**Nrg1 – Pro-neuregulin-1, membrane-bound isoform in Mus musculus [Q6DR98]**

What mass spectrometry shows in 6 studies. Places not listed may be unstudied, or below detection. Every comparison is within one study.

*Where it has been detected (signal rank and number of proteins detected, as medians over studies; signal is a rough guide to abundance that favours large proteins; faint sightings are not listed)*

- podocytes; rank 2700 of 7400 (1 study)
- Hoxb8 progenitor cells; rank 3000 of 4800 (1 study)
- embryonic fibroblasts; rank 5300 of 7700 (1 study)

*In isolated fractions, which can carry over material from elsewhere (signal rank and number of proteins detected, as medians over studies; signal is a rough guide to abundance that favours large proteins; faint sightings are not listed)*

- brain endothelial cells, culture medium; rank 520 of 2000 (1 study)

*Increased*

- 32 °C vs 37 °C, both in 350 mOsm/l medium [quiescent primary lung fibroblasts from mice, grown to confluence in culture]: 1.6-fold (n=2)

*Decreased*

- 200 nM halofuginone (5 h) vs untreated, in eIF2α S/S cells [mouse embryonic fibroblasts with wild-type eIF2α (S/S)]: 1.6-fold (n=2)
- 200 nM halofuginone (5 h) vs untreated, in eIF2α A/A cells [mouse embryonic fibroblasts with non-phosphorylatable eIF2α (S51A, A/A)]: 1.6-fold (n=2)
- 6-AN/Cys@ZIF-8 (24 h) vs untreated [mouse Hepa1-6 hepatoma cells]: 1.5-fold (n=4)